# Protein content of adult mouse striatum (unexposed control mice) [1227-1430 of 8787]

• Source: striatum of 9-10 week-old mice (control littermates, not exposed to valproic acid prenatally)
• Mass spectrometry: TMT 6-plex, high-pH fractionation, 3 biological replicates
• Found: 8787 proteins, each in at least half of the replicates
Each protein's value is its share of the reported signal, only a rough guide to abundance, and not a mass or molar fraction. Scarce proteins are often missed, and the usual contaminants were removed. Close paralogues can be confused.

Ywhab [Q9CQV8]: 200 ppm; Mmut [P16332]: 200 ppm; Hcn1 [O88704]: 200 ppm; Sorcs2 [Q9EPR5]: 200 ppm; Wdr37 [Q8CBE3]: 200 ppm; Septin6 [Q9R1T4]: 200 ppm; Ganab [Q8BHN3]: 200 ppm; Snph [Q80U23]: 200 ppm; Bphl [Q8R164]: 200 ppm; Arhgap23 [Q69ZH9]: 200 ppm.
Elob [P62869]: 200 ppm; Flii [Q9JJ28]: 200 ppm; Wdr48 [Q8BH57]: 200 ppm; Eif3b [Q8JZQ9]: 200 ppm; Eef1d [P57776]: 200 ppm; Erlin2 [Q8BFZ9]: 200 ppm; Pnpt1 [Q8K1R3]: 200 ppm; Camk1d [Q8BW96]: 200 ppm; Cadm3 [Q99N28]: 200 ppm; Aldh9a1 [Q9JLJ2]: 200 ppm.
Ndufa8 [Q9DCJ5]: 200 ppm; Tex2 [Q6ZPJ0]: 200 ppm; Lactb [Q9EP89]: 200 ppm; Oplah [Q8K010]: 200 ppm; Wnk1 [P83741]: 200 ppm; C2cd2l [Q80X80]: 200 ppm; Klc2 [O88448]: 200 ppm; Slc8a1 [P70414]: 200 ppm; Fech [P22315]: 200 ppm; Itpka [Q8R071]: 200 ppm.
Tenm2 [Q9WTS5]: 200 ppm; Arfgap1 [Q9EPJ9]: 200 ppm; Eftud2 [O08810]: 200 ppm; Shank1 [D3YZU1]: 200 ppm; Nmt2 [O70311]: 200 ppm; G3bp2 [P97379]: 200 ppm; Prdx3 [P20108]: 200 ppm; Rps6 [P62754]: 200 ppm; Rpl10 [Q6ZWV3]: 200 ppm; Ptk2 [P34152]: 200 ppm.
Gnl1 [P36916]: 200 ppm; Ptpa [P58389]: 200 ppm; Sf3b2 [Q3UJB0]: 200 ppm; Bltp3b [A2RSJ4]: 200 ppm; Sae1 [Q9R1T2]: 200 ppm; Kcnma1 [Q08460]: 200 ppm; Nckipsd [Q9ESJ4]: 200 ppm; Syt7 [Q9R0N7]: 200 ppm; Thy1 [P01831]: 200 ppm; Atxn10 [P28658]: 200 ppm.
Esd [Q9R0P3]: 200 ppm; Pds5b [Q4VA53]: 200 ppm; Ndufb8 [Q9D6J5]: 200 ppm; Scn1a [A2APX8]: 200 ppm; Me1 [P06801]: 200 ppm; Picalm [Q7M6Y3]: 200 ppm; Acsl4 [Q9QUJ7]: 190 ppm; Bsg [P18572]: 190 ppm; Stk39 [Q9Z1W9]: 190 ppm; Snx1 [Q9WV80]: 190 ppm.
Coro2b [Q8BH44]: 190 ppm; Qars1 [Q8BML9]: 190 ppm; Dync1i1 [O88485]: 190 ppm; Mpp3 [O88910]: 190 ppm; Suclg2 [Q9Z2I8]: 190 ppm; Atp13a1 [Q9EPE9]: 190 ppm; Rpl7a [P12970]: 190 ppm; Farp1 [F8VPU2]: 190 ppm; Txnrd1 [Q9JMH6]: 190 ppm; Efr3b [Q6ZQ18]: 190 ppm.
Cacna1c [Q01815]: 190 ppm; Bpnt1 [Q9Z0S1]: 190 ppm; Vps51 [Q3UVL4]: 190 ppm; Rps16 [P14131]: 190 ppm; Gpx4 [O70325]: 190 ppm; Camk2g [Q923T9]: 190 ppm; Ccdc93 [Q7TQK5]: 190 ppm; Tcof1 [O08784]: 190 ppm; Vps4a [Q8VEJ9]: 190 ppm; Rims2 [Q9EQZ7]: 190 ppm.
Ube4b [Q9ES00]: 190 ppm; Ubxn6 [Q99PL6]: 190 ppm; Arpc4 [P59999]: 190 ppm; Hars1 [Q61035]: 190 ppm; Cd47 [Q61735]: 190 ppm; Lancl1 [O89112]: 190 ppm; Rpl13 [P47963]: 190 ppm; Ckap4 [Q8BMK4]: 190 ppm; Fus [P56959]: 190 ppm; Tpt1 [P63028]: 190 ppm.
Coro7 [Q9D2V7]: 190 ppm; Pgrmc2 [Q80UU9]: 190 ppm; Plxnb2 [B2RXS4]: 190 ppm; Hecw2 [Q6I6G8]: 190 ppm; Zfyve1 [Q810J8]: 190 ppm; Trim3 [Q9R1R2]: 190 ppm; Fkbp1a [P26883]: 190 ppm; Arfgap2 [Q99K28]: 190 ppm; Heatr5b [Q8C547]: 190 ppm; Fam136a [Q9CR98]: 190 ppm.
Slc2a3 [P32037]: 190 ppm; Grb2 [Q60631]: 190 ppm; Fth1 [P09528]: 190 ppm; RTRAF [Q9CQE8]: 190 ppm; Luzp1 [Q8R4U7]: 190 ppm; Parp1 [P11103]: 190 ppm; Rab35 [Q6PHN9]: 190 ppm; Arf5 [P84084]: 190 ppm; Htatsf1 [Q8BGC0]: 190 ppm; Appl1 [Q8K3H0]: 190 ppm.
Eif4a2 [P10630]: 190 ppm; Epn1 [Q80VP1]: 190 ppm; Washc5 [Q8C2E7]: 190 ppm; Srgap1 [Q91Z69]: 190 ppm; Rasgrf2 [P70392]: 190 ppm; Lrrc8a [Q80WG5]: 190 ppm; Ruvbl2 [Q9WTM5]: 190 ppm; Rab39b [Q8BHC1]: 190 ppm; Vbp1 [P61759]: 190 ppm; Jup [Q02257]: 190 ppm.
Snx2 [Q9CWK8]: 190 ppm; Psd [Q5DTT2]: 190 ppm; Ap1m1 [P35585]: 190 ppm; Vps8 [Q0P5W1]: 190 ppm; Supt16h [Q920B9]: 180 ppm; Gabbr1 [Q9WV18]: 180 ppm; Tars3 [Q8BLY2]: 180 ppm; Astn1 [Q61137]: 180 ppm; Sugt1 [Q9CX34]: 180 ppm; Pvalb [P32848]: 180 ppm.
Usp47 [Q8BY87]: 180 ppm; Mtch1 [Q791T5]: 180 ppm; Nln [Q91YP2]: 180 ppm; Ankrd63 [A2ARS0]: 180 ppm; Dtna [Q9D2N4]: 180 ppm; Maoa [Q64133]: 180 ppm; Inpp5f [Q8CDA1]: 180 ppm; Rps13 [P62301]: 180 ppm; Copg2 [Q9QXK3]: 180 ppm; Ankfy1 [Q810B6]: 180 ppm.
Fyn [P39688]: 180 ppm; Cad [B2RQC6]: 180 ppm; Rhot1 [Q8BG51]: 180 ppm; Coro1b [Q9WUM3]: 180 ppm; Pgap1 [Q3UUQ7]: 180 ppm; Stub1 [Q9WUD1]: 180 ppm; Clstn1 [Q9EPL2]: 180 ppm; Aspa [Q8R3P0]: 180 ppm; Celf2 [Q9Z0H4]: 180 ppm; Slc25a18 [Q9DB41]: 180 ppm.
Atp5me [Q06185]: 180 ppm; Ndufb9 [Q9CQJ8]: 180 ppm; Mapk3 [Q63844]: 180 ppm; Acot9 [Q9R0X4]: 180 ppm; Psmc6 [P62334]: 180 ppm; Ccar1 [Q8CH18]: 180 ppm; FAM120A [Q6A0A9]: 180 ppm; Prrt2 [E9PUL5]: 180 ppm; Sos1 [Q62245]: 180 ppm; Dctn4 [Q8CBY8]: 180 ppm.
Ndufc2 [Q9CQ54]: 180 ppm; Atp5mj [P56379]: 180 ppm; Sltm [Q8CH25]: 180 ppm; Pgrmc1 [O55022]: 180 ppm; Gltp [Q9JL62]: 180 ppm; Acadm [P45952]: 180 ppm; Cox7a2 [P48771]: 180 ppm; Paics [Q9DCL9]: 180 ppm; Nexn [Q7TPW1]: 180 ppm; Stxbp3 [Q60770]: 180 ppm.
Pacsin2 [Q9WVE8]: 180 ppm; Gss [P51855]: 180 ppm; Ndufb5 [Q9CQH3]: 180 ppm; Arl8b [Q9CQW2]: 180 ppm; Ocrl [Q6NVF0]: 180 ppm; Hadh [Q61425]: 180 ppm; Lama5 [Q61001]: 180 ppm; Prmt5 [Q8CIG8]: 180 ppm; Prpsap2 [Q8R574]: 180 ppm; Abhd16a [Q9Z1Q2]: 180 ppm.
Skic3 [F8VPK0]: 180 ppm; Acsf2 [Q8VCW8]: 180 ppm; Pik3r1 [P26450]: 180 ppm; Atp5f1e [P56382]: 180 ppm; Gucy1a1 [Q9ERL9]: 180 ppm; Nfs1 [Q9Z1J3]: 180 ppm; Mta2 [Q9R190]: 180 ppm; Lrpap1 [P55302]: 180 ppm; Cyp46a1 [Q9WVK8]: 180 ppm; Eif2s3x [Q9Z0N1]: 180 ppm.
Pdzd8 [B9EJ80]: 180 ppm; Rock1 [P70335]: 180 ppm; Cluh [Q5SW19]: 180 ppm; Bcas3 [Q8CCN5]: 180 ppm; Pnpla8 [Q8K1N1]: 180 ppm; Mccc2 [Q3ULD5]: 180 ppm; Strip2 [Q8C9H6]: 180 ppm; Adk [P55264]: 180 ppm; Jakmip3 [Q5DTN8]: 180 ppm; Gdap1l1 [Q8VE33]: 180 ppm.
Ablim2 [Q8BL65]: 180 ppm; Ipo7 [Q9EPL8]: 180 ppm; Sugp2 [Q8CH09]: 180 ppm; Kbtbd11 [Q8BNW9]: 180 ppm.